# WDR61 WD repeat-containing protein 61 in Homo sapiens

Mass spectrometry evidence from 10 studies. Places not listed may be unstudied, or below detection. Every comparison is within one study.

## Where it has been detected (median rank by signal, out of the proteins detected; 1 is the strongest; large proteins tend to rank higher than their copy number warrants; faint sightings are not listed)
* NALM-6 cells  rank 1400 of 8100 (1 study)
* subcutaneous adipose tissue  rank 1400 of 3900 (1 study)
* CHME3 cells  rank 1500 of 3800 (1 study)
* iris  rank 1500 of 2800 (1 study)
* HGEK-16 gingival keratinocytes (Homo sapiens with Aggregatibacter aphrophilus with Aggregatibacter actinomycetemcomitans)  rank 1700 of 3300 (1 study)
* HGEK-16 gingival keratinocytes (Homo sapiens with Aggregatibacter aphrophilus)  rank 1700 of 3300 (1 study)
* brain microvascular endothelial cells  rank 2100 of 4900 (3 studies, 1800 to 2300)
* HGEK-16 gingival keratinocytes (Homo sapiens with Aggregatibacter actinomycetemcomitans)  rank 1800 of 3300 (1 study)
* HGEK-16 gingival keratinocytes  rank 1900 of 3100 (1 study)
* bone marrow mesenchymal stem cells  rank 4300 of 7100 (1 study)
* giant cell tumor of bone cells  rank 4600 of 7000 (1 study)
* osteoblasts  rank 4600 of 7100 (1 study)
* osteosarcoma cells  rank 4700 of 7100 (1 study)

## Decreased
* Plasmax vs DMEM culture medium [human CRL-1620 brain cancer cells]: 1.6x (n=3)